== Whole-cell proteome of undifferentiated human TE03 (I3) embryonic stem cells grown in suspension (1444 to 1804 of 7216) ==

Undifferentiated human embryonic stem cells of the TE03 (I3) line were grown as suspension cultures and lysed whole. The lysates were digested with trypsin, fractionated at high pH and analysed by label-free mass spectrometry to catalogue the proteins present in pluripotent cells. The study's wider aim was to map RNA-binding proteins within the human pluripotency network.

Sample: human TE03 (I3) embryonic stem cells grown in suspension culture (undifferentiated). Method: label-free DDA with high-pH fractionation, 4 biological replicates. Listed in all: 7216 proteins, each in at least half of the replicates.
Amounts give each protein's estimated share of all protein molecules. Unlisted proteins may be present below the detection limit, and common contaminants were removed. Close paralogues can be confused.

ME2: 97 ppm; GPC4: 97 ppm; RNF126: 97 ppm; SRRT: 97 ppm; AFG3L2: 96 ppm; DHFR: 96 ppm; WDR5: 96 ppm; ATP5MF: 96 ppm; NUCB1: 96 ppm.
DNAJC9: 96 ppm; SEC63: 96 ppm; MAP2K1: 96 ppm; SLC1A5: 96 ppm; MACROH2A2: 95 ppm; QTRT1: 95 ppm; XPO7: 95 ppm; YIF1B: 94 ppm; CD2AP: 94 ppm.
OARD1: 94 ppm; RAE1: 94 ppm; PRXL2A: 94 ppm; MEX3D/MEX3B: 94 ppm; UBLCP1: 94 ppm; TRIAP1: 94 ppm; FABP3: 94 ppm; SEC23B: 94 ppm; S100A10: 93 ppm.
JUP: 93 ppm; SPART: 93 ppm; RNASET2: 93 ppm; USP39: 93 ppm; RAB21: 93 ppm; POLR2D: 93 ppm; PPP1R12A: 93 ppm; RAB9A: 93 ppm; UBE2O: 93 ppm.
TAX1BP3: 93 ppm; MTA1: 92 ppm; CLINT1: 92 ppm; ABRACL: 92 ppm; SART3: 92 ppm; NAGA: 92 ppm; CNPY3: 92 ppm; PRPF38A: 92 ppm; CSNK2A2: 92 ppm.
MTX2: 92 ppm; SMC4: 92 ppm; DSG2: 92 ppm; MRPS23: 92 ppm; WDR82: 92 ppm; GM2A: 92 ppm; VPS26A: 92 ppm; AAAS: 91 ppm; NACC1: 91 ppm.
NCLN: 91 ppm; HDAC1: 91 ppm; HM13: 91 ppm; XPOT: 91 ppm; DRAP1: 90 ppm; AIDA: 90 ppm; PREP: 90 ppm; CPNE1: 90 ppm; SRP54: 90 ppm.
IFT27: 90 ppm; MRPL41: 90 ppm; CPVL: 90 ppm; CCDC6: 90 ppm; MRPL57: 90 ppm; SCAMP3: 90 ppm; PTRH2: 89 ppm; XPO5: 89 ppm; SLC25A11: 89 ppm.
ANXA1: 89 ppm; ATAD1: 89 ppm; RBM25: 89 ppm; PTPN11: 89 ppm; HEXB: 89 ppm; GLB1: 89 ppm; FAF2: 89 ppm; NAA10: 89 ppm; PPP2R2A: 89 ppm.
MRPL16: 89 ppm; BCLAF1: 88 ppm; ITPA: 88 ppm; NIPSNAP2: 88 ppm; IPO4: 88 ppm; SNX6: 88 ppm; GTPBP1: 88 ppm; PPP6R3: 88 ppm; PEX14: 88 ppm.
RAP2C: 88 ppm; GSTM2: 87 ppm; TMA16: 87 ppm; SERPINB1: 87 ppm; CBX1: 87 ppm; BACC1: 87 ppm; TPR: 87 ppm; NUDT10: 87 ppm; SPINT1: 87 ppm.
TMT1A: 87 ppm; PPP1CC: 87 ppm; UGGT1: 87 ppm; RNASEH2A: 87 ppm; RAB34: 87 ppm; FLOT2: 87 ppm; POLR2J/POLR2J3/POLR2J2: 87 ppm; PRPF31: 87 ppm; MTHFD1L: 87 ppm.
UBL5: 87 ppm; NAT10: 86 ppm; SMC1A: 86 ppm; HADH: 86 ppm; VPS4B: 86 ppm; NUP54: 86 ppm; SBDS: 86 ppm; STX7: 86 ppm; PRPF40A: 86 ppm.
TPM1: 86 ppm; DUSP3: 86 ppm; SLC25A24: 86 ppm; CGGBP1: 85 ppm; EML4: 85 ppm; NFYC: 85 ppm; MAP1B: 85 ppm; CTBP1: 85 ppm; LLPH: 85 ppm.
STRN: 85 ppm; CNOT3: 85 ppm; EIF2B2: 85 ppm; TRMT10C: 84 ppm; CXADR: 84 ppm; ALDH16A1: 84 ppm; LMF1: 84 ppm; CA2: 84 ppm; NDUFA9: 84 ppm.
HMBS: 84 ppm; MT1F: 84 ppm; MRPS7: 84 ppm; SGPL1: 84 ppm; NDC1: 84 ppm; PRPSAP2: 84 ppm; FLOT1: 83 ppm; PNN: 83 ppm; MRPL49: 83 ppm.
TPM2: 83 ppm; PCCB: 83 ppm; SLC39A14: 83 ppm; FTH1: 83 ppm; HIKESHI: 83 ppm; PRRC1: 83 ppm; CKMT1A: 83 ppm; MDK: 83 ppm; DCK: 83 ppm.
MRPL4: 83 ppm; DPM1: 82 ppm; PACSIN2: 82 ppm; KTN1: 82 ppm; MPG: 82 ppm; CDIPT: 82 ppm; WDFY1: 82 ppm; UCHL3: 82 ppm; TIMM44: 82 ppm.
TMEM41B: 82 ppm; EWSR1: 82 ppm; TSNAX: 81 ppm; COPS2: 81 ppm; MAP1S: 81 ppm; AGFG1: 81 ppm; RAD21: 81 ppm; CRYZ: 81 ppm; HDLBP: 81 ppm.
CMSS1: 81 ppm; EPB41L2: 81 ppm; EIF5B: 81 ppm; BUD31: 81 ppm; FXN: 81 ppm; NDUFB7: 81 ppm; GFM1: 81 ppm; TMEM128: 81 ppm; FERMT2: 81 ppm.
RANBP3: 81 ppm; USP7: 81 ppm; NUP155: 81 ppm; LARP1: 81 ppm; EPN1: 81 ppm; POLDIP3: 80 ppm; WBP11: 80 ppm; SEC11A: 80 ppm; NDUFB6: 80 ppm.
ZRANB2: 80 ppm; PDCD6: 80 ppm; PTGR1: 80 ppm; OGA: 80 ppm; ITM2C: 80 ppm; MTREX: 80 ppm; PLRG1: 79 ppm; ASMTL: 79 ppm; SPTLC1: 79 ppm.
GON7: 79 ppm; RHOT2: 79 ppm; PAIP1: 79 ppm; NUMA1: 79 ppm; TJP1: 79 ppm; IDE: 79 ppm; VPS25: 79 ppm; KPNA4: 79 ppm; WBP2: 79 ppm.
GALK1: 79 ppm; IDH3B: 78 ppm; UBE2S: 78 ppm; RAB8A: 78 ppm; POLR1C: 78 ppm; NDUFB11: 78 ppm; TNPO3: 78 ppm; UFC1: 78 ppm; SMU1: 77 ppm.
FAM98A: 77 ppm; COX7A2L: 77 ppm; HK2: 77 ppm; ERO1A: 77 ppm; SEC31A: 77 ppm; SCPEP1: 77 ppm; RAB5A: 77 ppm; KGD4: 77 ppm; MRPS21: 77 ppm.
MRPS18B: 77 ppm; DCTN5: 77 ppm; MRPS25: 77 ppm; SEPTIN6: 77 ppm; HMGN5: 77 ppm; LSS: 77 ppm; PALS2: 76 ppm; MAD2L1: 76 ppm; SAMM50: 76 ppm.
SDCBP: 76 ppm; BCCIP: 76 ppm; GRSF1: 76 ppm; MYADM: 76 ppm; MAVS: 76 ppm; AHCYL2: 76 ppm; RAVER1: 76 ppm; ENOPH1: 76 ppm; CSTF1: 76 ppm.
PPP1R7: 76 ppm; PAFAH1B1: 76 ppm; XRN2: 76 ppm; U2SURP: 75 ppm; NECAP1: 75 ppm; HTATIP2: 75 ppm; ALPL: 75 ppm; PAPSS1: 75 ppm; BCAM: 75 ppm.
TBC1D15: 75 ppm; EBNA1BP2: 75 ppm; TRAPPC6B: 75 ppm; COPS7B: 75 ppm; RRBP1: 75 ppm; RABGGTB: 75 ppm; DNMT1: 75 ppm; POLR2G: 75 ppm; ADD2: 75 ppm.
PABPC4: 75 ppm; AUH: 74 ppm; CCAR1: 74 ppm; KNOP1: 74 ppm; TKFC: 74 ppm; MRPL17: 74 ppm; EFHD2: 74 ppm; ZC3H15: 74 ppm; FIP1L1: 74 ppm.
CIAPIN1: 74 ppm; GTPBP4: 73 ppm; PPP2R5D: 73 ppm; CD81: 73 ppm; MRPL37: 73 ppm; NOLC1: 73 ppm; TARBP2: 73 ppm; ARFIP1: 73 ppm; TCERG1: 73 ppm.
MRPL13: 72 ppm; CHMP2B: 72 ppm; PEX19: 72 ppm; NUDCD1: 72 ppm; PICALM: 72 ppm; RER1: 72 ppm; COPS5: 72 ppm; MAD2L2: 72 ppm; OCLN: 72 ppm.
RPL7L1: 72 ppm; STRBP: 72 ppm; ASPSCR1: 72 ppm; PPP2R5E: 72 ppm; SART1: 72 ppm; MRPL19: 72 ppm; GPD2: 72 ppm; PLPP3: 72 ppm; CLPP: 72 ppm.
LACTB2: 71 ppm; DDX27: 71 ppm; ESRP1: 71 ppm; RPE/RPEL1: 71 ppm; AP1B1: 71 ppm; SLC25A22: 71 ppm; MCFD2: 71 ppm; POLR1D: 71 ppm; NAPG: 71 ppm.
USP11: 71 ppm; BROX: 71 ppm; CD63: 71 ppm; PDXDC1: 71 ppm; MSMO1: 71 ppm; CSNK1A1: 71 ppm; ZNF326: 71 ppm; TOMM34: 70 ppm; G6PD: 70 ppm.
MRPL22: 70 ppm; DUSP23: 70 ppm; LETM1: 70 ppm; CFDP1: 70 ppm; ABHD11: 70 ppm; C1D: 70 ppm; P4HA1: 70 ppm; DCTN3: 70 ppm; CIRBP: 70 ppm.
SDHB: 70 ppm; SSU72: 70 ppm; ACADVL: 70 ppm; HGS: 70 ppm; RO60: 70 ppm; METAP1: 70 ppm; AP3D1: 70 ppm; DNAJB11: 70 ppm; EXOSC7: 69 ppm.
MRPS16: 69 ppm; RFC5: 69 ppm; ECI2: 69 ppm; SMARCB1: 69 ppm; MRPS2: 69 ppm; MRPL38: 69 ppm; CPT1A: 69 ppm; SLC38A2: 69 ppm; IRF2BPL: 69 ppm.
DCAKD: 69 ppm; PARD6B: 69 ppm; MCCC2: 69 ppm; NIT1: 69 ppm; MRPL50: 69 ppm; DNMT3A: 69 ppm; ZMPSTE24: 68 ppm; PRKAR2A: 68 ppm; TRAPPC3: 68 ppm.
LGALS3BP: 68 ppm; TRIR: 68 ppm; TMCO1: 68 ppm; CSTF2T: 68 ppm; ATP6V1H: 68 ppm; YKT6: 68 ppm; TM9SF4: 68 ppm; GOLPH3: 68 ppm; NOL7: 68 ppm.
CLTB: 68 ppm.